# BV898_06339 (Vacuolar protein sorting-associated protein 26B), Hypsibius exemplaris

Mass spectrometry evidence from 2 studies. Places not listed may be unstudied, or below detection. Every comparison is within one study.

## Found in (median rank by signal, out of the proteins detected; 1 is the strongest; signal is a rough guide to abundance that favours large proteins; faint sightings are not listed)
  whole organism — #330 of 2700 (1 study)
  whole body — #830 of 2000 (1 study)

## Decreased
  500 Gy gamma irradiation with 18 h recovery vs untreated [whole adult Hypsibius exemplaris tardigrades]: 4.2× (n=3)